RAP74 (Transcription initiation factor IIF subunit alpha), Arabidopsis thaliana

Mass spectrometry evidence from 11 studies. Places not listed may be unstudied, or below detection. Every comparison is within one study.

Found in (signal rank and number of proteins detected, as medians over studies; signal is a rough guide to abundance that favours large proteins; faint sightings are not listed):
- cell suspension culture: no. 2500 of 4800 (1 study)
- seedling: no. 3000 of 5000 (2 studies, 2600 to 3500)
- seed: no. 4500 of 7800 (1 study)
- root: no. 4900 of 7300 (2 studies, 4600 to 5200)

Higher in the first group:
- nitrogen starvation vs control with nitrogen — Arabidopsis thaliana Col-0 plants — 1.6x (n=4)
- nitrogen starvation vs control with nitrogen, in atg5 knockout — Arabidopsis thaliana plants — 1.5x (n=4)

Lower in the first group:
- 24 h white light vs 0 h (etiolated) — whole seedlings of Arabidopsis thaliana Col-0 grown 3 days in the dark — 1.8x (n=3)
- 48 h white light vs 0 h (etiolated) — whole seedlings of Arabidopsis thaliana Col-0 grown 3 days in the dark — 2.6x (n=3)
- 72 h white light vs 0 h (etiolated) — whole seedlings of Arabidopsis thaliana Col-0 grown 3 days in the dark — 1.9x (n=3)
- carbon starvation vs control with carbon — Arabidopsis thaliana Col-0 plants — 3x (n=4)

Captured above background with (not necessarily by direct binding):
- GBPL3-TurboID-3HA pull-down vs wild-type control pull-down — streptavidin pull-downs from biotin-treated 7-day-old Arabidopsis thaliana seedlings — quantified only in GBPL3 bait (n=2)
- PININ-TurboID vs TurboID-YFP control — streptavidin pull-downs from 10-day-old Arabidopsis thaliana seedlings — 5.1x (n=3)
- histone H2B-TurboID pull-down vs nuclear TurboID-YFP control — biotin-labelled streptavidin pull-downs from transgenic Arabidopsis thaliana seedlings expressing nuclear TurboID-YFP — 3.1x (n=3)

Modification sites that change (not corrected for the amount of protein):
- S357 and/or S365 phosphorylation (Q9SU25): phosphate vs phosphate-starved — Arabidopsis thaliana suspension cell cultures — 3.1x lower (n=4)